**csrp3 – Cysteine and glycine-rich protein 1, Danio rerio**

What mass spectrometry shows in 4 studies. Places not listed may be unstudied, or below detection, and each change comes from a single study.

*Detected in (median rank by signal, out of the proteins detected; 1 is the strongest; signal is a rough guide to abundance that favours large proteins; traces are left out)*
ventricle [#200 of 5000 (1 study)]
heart ventricle [#140 of 440 (1 study)]
heart [#230 of 1200 (1 study)]
heart atrium [#240 of 830 (1 study)]
atrium [#930 of 5300 (1 study)]

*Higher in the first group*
atria of adult zebrafish hearts | ttnaΔ9/Δ9 vs wild type | 1.7× (n=3)